== Metabolites identified in cecum of wild-type C57BL/6N mice ==

Whole cecum, including its contents, was taken from wild-type littermates in a study of mice lacking BAAT, the liver enzyme that conjugates bile acids to taurine or glycine. Animals were sampled at 3 or 8 weeks of age. Metabolites were identified by matching fragment spectra from positive-mode LC-MS/MS against spectral libraries.

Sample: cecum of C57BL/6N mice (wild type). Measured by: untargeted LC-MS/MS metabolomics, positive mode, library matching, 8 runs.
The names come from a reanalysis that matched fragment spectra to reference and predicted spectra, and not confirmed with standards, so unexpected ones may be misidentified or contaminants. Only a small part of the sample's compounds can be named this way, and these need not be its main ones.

Compound	Runs seen in
12-Ketolithocholic acid	8/8
Glu-Tyr	8/8
N6-Succinyladenosine	8/8
Pantothenic acid	8/8
Riboflavin	8/8
Tryptophan	8/8
Cholic acid	7/8
Thr-Phe	5/8
3-Dehydrocholic acid	4/8
Glycyl-phenylalanine	4/8
Spermidine	4/8
N6-Threonylcarbamoyladenosine	3/8
N-Acetylmuramic acid	2/8
Phosphocholine	2/8

Unconjugated and oxidized bile acids (cholic, 12-ketolithocholic and 3-dehydrocholic acids) reflect bacterial deconjugation and oxidation in the large bowel. N-acetylmuramic acid, a bacterial cell wall sugar, points to microbial material in the contents.